CG9332 Glyoxylate reductase/hydroxypyruvate reductase, Drosophila melanogaster

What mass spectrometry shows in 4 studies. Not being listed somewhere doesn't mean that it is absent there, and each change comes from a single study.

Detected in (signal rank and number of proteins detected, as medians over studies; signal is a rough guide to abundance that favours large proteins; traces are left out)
- larva [no. 2600 of 5000 (1 study)]
- prepupa [no. 3200 of 6900 (1 study)]

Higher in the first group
- P. entomophila infection (16 h) vs uninfected — dissected guts of adult female Drosophila melanogaster — 1.8-fold (n=5)
- salm knockdown vs wild type — indirect flight muscles of adult Drosophila melanogaster — 2-fold (n=2)

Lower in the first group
- Fl(2)d knockdown vs lacZ control knockdown — Drosophila S2R+ cells — 1.5-fold (n=4)
- Virilizer knockdown vs lacZ control knockdown — Drosophila S2R+ cells — 1.5-fold (n=4)

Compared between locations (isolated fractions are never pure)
- jump muscle vs flight muscle — Drosophila melanogaster — 1.3-fold lower (n=2)